Title: Secreted proteins of Staphylococcus aureus USA300 LAC in mid-exponential phase [1-248 of 497]

Wild-type Staphylococcus aureus USA300 LAC, a community-associated MRSA strain, was grown in tryptic soy broth for 5 hours to mid-exponential phase. Cells were pelleted, and the proteins in the culture supernatant were precipitated with trichloroacetic acid before digestion and label-free LC-MS/MS. This fraction captures proteins the bacterium exports, along with cytoplasmic proteins released by lysis.

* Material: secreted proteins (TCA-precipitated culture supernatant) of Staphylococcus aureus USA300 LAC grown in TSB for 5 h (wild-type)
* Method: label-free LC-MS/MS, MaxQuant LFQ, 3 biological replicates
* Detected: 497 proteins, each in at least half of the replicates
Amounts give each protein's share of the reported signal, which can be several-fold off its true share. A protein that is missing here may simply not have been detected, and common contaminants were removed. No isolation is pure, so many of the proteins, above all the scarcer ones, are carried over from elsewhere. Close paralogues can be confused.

* SAUSA300_0320 (Triacylglycerol lipase)  9.3%
* atl (Bifunctional autolysin)  5.6%
* nuc (Micrococcal nuclease)  5.5%
* lip (Triacylglycerol lipase)  5.1%
* lukF-PV (Panton-Valentine leukocidin, LukF-PV)  4.7%
* lukS-PV (Panton-Valentine leukocidin, LukS-PV)  4%
* SAUSA300_1974 (Uncharacterized leukocidin-like protein 1)  3.7%
* sbi (Immunoglobulin-binding protein Sbi)  3.5%
* SAUSA300_1975 (Uncharacterized leukocidin-like protein 2)  3.4%
* SAUSA300_1058 (Alpha-hemolysin)  2.9%
* SAUSA300_pUSA010004 (Uncharacterized protein)  2.9%
* sspB (Cysteine protease)  2.8%
* SAUSA300_2579 (N-acetylmuramoyl-L-alanine amidase domain protein)  2.5%
* SAUSA300_1890 (Staphopain A)  2.3%
* SAUSA300_1988 (Delta-hemolysin)  2.2%
* SAUSA300_2164 (MAP domain-containing protein)  2.1%
* SAUSA300_0602 (Uncharacterized protein)  2.1%
* sspA (Serine protease)  1.7%
* ear (Ear protein)  1.6%
* SAUSA300_0372 (Putative lipoprotein)  1.5%
* psmA1/psmA2 (Phenol-soluble modulin alpha 1 peptide)  1.2%
* SAUSA300_0883 (Putative surface protein)  1.2%
* SAUSA300_0409 (Myeloperoxidase inhibitor SPIN)  1.2%
* scn (Staphylococcal complement inhibitor)  0.85%
* esxA (Type VII secretion system extracellular protein A)  0.81%
* sle1 (N-acetylmuramoyl-L-alanine amidase sle1)  0.81%
* SAUSA300_1067 (Antibacterial protein)  0.77%
* ltaS (Lipoteichoic acid synthase)  0.74%
* SAUSA300_0370 (Putative staphylococcal enterotoxin)  0.72%
* SAUSA300_0693 (Putative lipoprotein)  0.72%
* chp (Chemotaxis inhibitory protein)  0.71%
* plc (1-phosphatidylinositol phosphodiesterase)  0.7%
* psmA4 (Phenol-soluble modulin alpha 4 peptide)  0.65%
* splB (Serine protease SplB)  0.59%
* efb (Fibrinogen-binding protein)  0.58%
* sak (Staphylokinase)  0.49%
* isdA (Iron-regulated surface determinant protein A)  0.47%
* aldA2 (Aldehyde dehydrogenase)  0.45%
* tsf (Elongation factor Ts)  0.42%
* SAUSA300_2436 (Putative cell wall surface anchor family protein)  0.42%
* serS (Serine--tRNA ligase)  0.41%
* aur (Neutral metalloproteinase)  0.39%
* mecA (Penicillin-binding protein 2)  0.38%
* gap (Glyceraldehyde-3-phosphate dehydrogenase)  0.35%
* fba (Fructose-1,6-bisphosphate aldolase)  0.32%
* prsA (Foldase protein PrsA)  0.31%
* splF (Serine protease SplF)  0.28%
* eno (Enolase)  0.27%
* hup (DNA-binding protein HU)  0.27%
* SAUSA300_1759 (DUF4888 domain-containing protein)  0.27%
* esaA (Type VII secretion system accessory factor EsaA)  0.24%
* SAUSA300_0964 (Chitinase-related protein)  0.24%
* hlgA (Gamma-hemolysin component A)  0.24%
* hlgB (Gamma-hemolysin component B)  0.24%
* SAUSA300_0769 (Putative lipoprotein)  0.23%
* rplL (Large ribosomal subunit protein bL12)  0.22%
* seq (Staphylococcal enterotoxin Q)  0.22%
* tuf (Elongation factor Tu)  0.22%
* splA (Serine protease SplA)  0.22%
* SAUSA300_0651 (CHAP domain family)  0.21%
* ftsH (ATP-dependent zinc metalloprotease FtsH)  0.19%
* isaB (Immunodominant staphylococcal antigen B)  0.18%
* ssaA (Secretory antigen SsaA)  0.17%
* isaA (Probable transglycosylase IsaA)  0.17%
* dnaK (Chaperone protein DnaK)  0.15%
* SAUSA300_1052 (Fibrinogen-binding protein)  0.15%
* guaB (Inosine-5'-monophosphate dehydrogenase)  0.14%
* ahpC (Alkyl hydroperoxide reductase C)  0.14%
* asp23 (Alkaline shock protein 23)  0.14%
* coa (Staphylocoagulase)  0.13%
* fda (Fructose-bisphosphate aldolase class 1)  0.13%
* SAUSA300_0618 (ABC transporter, substrate-binding protein)  0.13%
* lukE (Leukotoxin LukE)  0.13%
* SAUSA300_0992 (Putative lipoprotein)  0.13%
* sek (Staphylococcal enterotoxin K)  0.12%
* glpQ (Glycerophosphoryl diester phosphodiesterase)  0.12%
* pdhB (Pyruvate dehydrogenase E1 component, beta subunit)  0.12%
* hysA (Hyaluronate lyase)  0.11%
* rplK (Large ribosomal subunit protein uL11)  0.11%
* SAUSA300_0408 (Putative surface protein)  0.11%
* tig (Trigger factor)  0.1%
* fnbA (Fibronectin-binding protein A)  0.1%
* fnbB (Fibronectin-binding protein B)  0.099%
* rplE (Large ribosomal subunit protein uL5)  0.096%
* tpiA (Triosephosphate isomerase)  0.093%
* leuS (Leucine--tRNA ligase)  0.092%
* rpsA (30S ribosomal protein S1)  0.092%
* pyk (Pyruvate kinase)  0.087%
* splE (Serine protease SplE)  0.086%
* fusA (Elongation factor G)  0.086%
* lpdA (Dihydrolipoyl dehydrogenase)  0.086%
* pgk (Phosphoglycerate kinase)  0.084%
* cysK (Cysteine synthase)  0.083%
* rplU (Large ribosomal subunit protein bL21)  0.083%
* SAUSA300_2359 (Amino acid ABC transporter, amino acid-binding protein)  0.082%
* groEL (Chaperonin GroEL)  0.08%
* hchA (Protein/nucleic acid deglycase HchA)  0.079%
* rpsE (Small ribosomal subunit protein uS5)  0.078%
* ldh1 (L-lactate dehydrogenase 1)  0.078%
* clfA (Clumping factor A)  0.075%
* clfB (Clumping factor B)  0.074%
* ldh2 (L-lactate dehydrogenase 2)  0.072%
* rplR (Large ribosomal subunit protein uL18)  0.072%
* adh (Alcohol dehydrogenase)  0.072%
* trxA (Thioredoxin)  0.07%
* acpP (Acyl carrier protein)  0.069%
* SAUSA300_0958 (Transcriptional regulator)  0.068%
* sdrE (Serine-aspartate repeat-containing protein E)  0.067%
* SAUSA300_0173 (DUF4242 domain-containing protein)  0.067%
* rpsH (Small ribosomal subunit protein uS8)  0.067%
* rpsM (Small ribosomal subunit protein uS13)  0.065%
* splC (Serine protease SplC)  0.064%
* rplA (Large ribosomal subunit protein uL1)  0.064%
* SAUSA300_0307 (5-nucleotidase, lipoprotein e(P4) family)  0.063%
* sdrD (Serine-aspartate repeat-containing protein D)  0.063%
* gnd (6-phosphogluconate dehydrogenase, decarboxylating)  0.06%
* tkt (Transketolase)  0.06%
* pdhA (Pyruvate dehydrogenase E1 component subunit alpha)  0.06%
* ptsI (Phosphoenolpyruvate-protein phosphotransferase)  0.058%
* pflB (Formate acetyltransferase)  0.056%
* rplV (Large ribosomal subunit protein uL22)  0.056%
* SAUSA300_2581 (Putative surface anchored protein)  0.055%
* SAUSA300_0277 (Putative staphyloxanthin biosynthesis protein)  0.054%
* pgi (Glucose-6-phosphate isomerase)  0.054%
* SAUSA300_1725 (Transaldolase)  0.053%
* rplQ (Large ribosomal subunit protein bL17)  0.053%
* rpsF (Small ribosomal subunit protein bS6)  0.052%
* rplY (Large ribosomal subunit protein bL25)  0.051%
* SAUSA300_0995 (Dihydrolipoamide acetyltransferase component of pyruvate dehydrogenase complex)  0.05%
* fmtB (Truncated FmtB protein)  0.049%
* rplM (Large ribosomal subunit protein uL13)  0.049%
* rpmD (Large ribosomal subunit protein uL30)  0.049%
* rplN (Large ribosomal subunit protein uL14)  0.048%
* SAUSA300_1795 (UPF0342 protein SAUSA300_1795)  0.047%
* SAUSA300_0816 (UPF0337 protein SAUSA300_0816)  0.046%
* rpsU (Small ribosomal subunit protein bS21)  0.045%
* frr (Ribosome-recycling factor)  0.045%
* SAUSA300_0437 (Lipoprotein)  0.045%
* rpsT (Small ribosomal subunit protein bS20)  0.045%
* glnA (Glutamine synthetase)  0.044%
* rpsJ (Small ribosomal subunit protein uS10)  0.044%
* SAUSA300_1654 (Uncharacterized peptidase SAUSA300_1654)  0.044%
* rplF (Large ribosomal subunit protein uL6)  0.044%
* ftsZ (Cell division protein FtsZ)  0.043%
* ppaC (Probable manganese-dependent inorganic pyrophosphatase)  0.043%
* lukD (Leukotoxin LukD)  0.042%
* pepF (Oligoendopeptidase F)  0.042%
* SAUSA300_0025 (5-nucleotidase family protein)  0.041%
* rpmA (Large ribosomal subunit protein bL27)  0.04%
* SAUSA300_0844 (Type II NADH:quinone oxidoreductase)  0.039%
* SAUSA300_1236 (CAP domain-containing protein)  0.039%
* rpoC (DNA-directed RNA polymerase subunit beta')  0.039%
* rpsP (Small ribosomal subunit protein bS16)  0.038%
* emp (Extracellular matrix protein-binding protein emp)  0.038%
* pta (Phosphate acetyltransferase)  0.036%
* rpoB (DNA-directed RNA polymerase subunit beta)  0.036%
* SAUSA300_0812 (Phage capsid protein)  0.036%
* rplC (Large ribosomal subunit protein uL3)  0.035%
* SAUSA300_0146 (DNA-binding protein)  0.035%
* SAUSA300_0871 (Uncharacterized protein SAUSA300_0871)  0.034%
* katA (Catalase)  0.034%
* SAUSA300_1656 (Putative universal stress protein SAUSA300_1656)  0.033%
* rpsC (Small ribosomal subunit protein uS3)  0.033%
* guaA (GMP synthase [glutamine-hydrolyzing])  0.032%
* pdxS (Pyridoxal 5'-phosphate synthase subunit PdxS)  0.031%
* gpmA (2,3-bisphosphoglycerate-dependent phosphoglycerate mutase)  0.03%
* menB (1,4-dihydroxy-2-naphthoyl-CoA synthase)  0.03%
* acnA (Aconitate hydratase)  0.03%
* ileS (Isoleucine--tRNA ligase)  0.03%
* rplJ (Large ribosomal subunit protein uL10)  0.029%
* rpsK (Small ribosomal subunit protein uS11)  0.029%
* mqo (Probable malate:quinone oxidoreductase)  0.029%
* rpsB (Small ribosomal subunit protein uS2)  0.029%
* lytM (Lysostaphin)  0.029%
* SAUSA300_2578 (Putative phage infection protein)  0.029%
* trxB (Thioredoxin reductase)  0.028%
* SAUSA300_0798 (Lipoprotein)  0.028%
* SAUSA300_1684 (Maebl)  0.027%
* gpmI (2,3-bisphosphoglycerate-independent phosphoglycerate mutase)  0.027%
* SAUSA300_2235 (Iron compound ABC transporter, iron compound-binding protein)  0.027%
* flr (FPRL1 inhibitory protein)  0.026%
* argS (Arginine--tRNA ligase)  0.026%
* pnp (Polyribonucleotide nucleotidyltransferase)  0.026%
* clpP (ATP-dependent Clp protease proteolytic subunit)  0.025%
* metS (Methionine--tRNA ligase)  0.025%
* rplO (Large ribosomal subunit protein uL15)  0.023%
* fhs (Formate--tetrahydrofolate ligase)  0.023%
* SAUSA300_1697 (Putative dipeptidase SAUSA300_1697)  0.023%
* SAUSA300_0383 (DNA-binding protein)  0.023%
* ackA (Acetate kinase)  0.022%
* tarI1 (Ribitol-5-phosphate cytidylyltransferase 1)  0.022%
* adk (Adenylate kinase)  0.022%
* rpmC (50S ribosomal protein L29)  0.022%
* glyA (Serine hydroxymethyltransferase)  0.022%
* rplW (Large ribosomal subunit protein uL23)  0.021%
* SAUSA300_2052 (Single-stranded DNA-binding protein)  0.021%
* SAUSA300_0717 (Ribonucleoside-diphosphate reductase)  0.021%
* atpD (ATP synthase subunit beta)  0.021%
* clpC (ATP-dependent Clp protease ATP-binding subunit ClpC)  0.021%
* pyc (Pyruvate carboxylase)  0.02%
* ftnA (Bacterial non-heme ferritin)  0.02%
* SAUSA300_0419 (Uncharacterized lipoprotein SAUSA300_0419)  0.02%
* rpoA (DNA-directed RNA polymerase subunit alpha)  0.02%
* rplT (Large ribosomal subunit protein bL20)  0.019%
* spoVG (Putative septation protein SpoVG)  0.019%
* codY (Global transcriptional regulator CodY)  0.019%
* rpsS (Small ribosomal subunit protein uS19)  0.018%
* SAUSA300_0672 (Transcriptional regulator, MarR family)  0.018%
* SAUSA300_2484 (Hydroxymethylglutaryl-CoA synthase)  0.018%
* ahpF (Alkyl hydroperoxide reductase subunit F)  0.018%
* ilvE (Branched-chain-amino-acid aminotransferase)  0.018%
* rpsG (Small ribosomal subunit protein uS7)  0.017%
* SAUSA300_1909 (Thioredoxin family protein)  0.017%
* rpsI (Small ribosomal subunit protein uS9)  0.017%
* gltX (Glutamate--tRNA ligase)  0.017%
* infC (Translation initiation factor IF-3)  0.017%
* ebpS (Elastin-binding protein EbpS)  0.017%
* sdrH (Serine-aspartate repeat family protein, SdrH)  0.017%
* thrS (Threonine--tRNA ligase)  0.016%
* SAUSA300_0857 (Putative peptidyl-prolyl cis-trans isomerase)  0.016%
* rplB (Large ribosomal subunit protein uL2)  0.016%
* sucC (Succinate--CoA ligase [ADP-forming] subunit beta)  0.016%
* upp (Uracil phosphoribosyltransferase)  0.016%
* pfkA (ATP-dependent 6-phosphofructokinase)  0.016%
* atpA (ATP synthase subunit alpha)  0.016%
* SAUSA300_1938 (Phi77 ORF006-like protein, putative capsid protein)  0.015%
* nusG (Transcription termination/antitermination protein NusG)  0.015%
* metE (5-methyltetrahydropteroyltriglutamate--homocysteine methyltransferase)  0.015%
* SAUSA300_0407 (Exotoxin)  0.015%
* glmM (Phosphoglucosamine mutase)  0.015%
* fabG (3-oxoacyl-[acyl-carrier-protein] reductase)  0.015%
* rplI (Large ribosomal subunit protein bL9)  0.015%
* SAUSA300_0822 (Iron-sulfur cluster assembly SufBD family protein SAUSA300_0822)  0.015%
* asnS (Asparagine--tRNA ligase)  0.014%
* SAUSA300_2136 (Iron compound ABC transporter, iron compound-binding protein)  0.014%
* purB (Adenylosuccinate lyase)  0.014%
* SAUSA300_1685 (UPF0478 protein SAUSA300_1685)  0.014%
* SAUSA300_1492 (Putative lipoprotein)  0.014%
* SAUSA300_0079 (Putative lipoprotein)  0.014%
* sarA (Transcriptional regulator SarA)  0.014%
* efp (Elongation factor P)  0.014%
* xpt (Xanthine phosphoribosyltransferase)  0.014%
* SAUSA300_1440 (Uncharacterized protein)  0.014%
* SAUSA300_0274 (Uncharacterized protein)  0.013%
* modA (Molybdenum ABC transporter, molybdenum-binding protein ModA)  0.013%
* pyrC (Dihydroorotase)  0.013%
* greA (Transcription elongation factor GreA)  0.013%
* valS (Valine--tRNA ligase)  0.013%

The most abundant proteins are classic exported factors: two triacylglycerol lipases, the bifunctional autolysin, micrococcal nuclease, both Panton-Valentine leukocidin subunits, the leukocidin-like pair encoded by SAUSA300_1974/1975, Sbi and alpha-hemolysin. Several immune-evasion proteins, including SCIN, CHIPS, Efb, staphylokinase and the myeloperoxidase inhibitor SPIN, are also prominent. Glycolytic enzymes, elongation factor Ts and ribosomal proteins appear at lower levels and most likely come from lysed cells.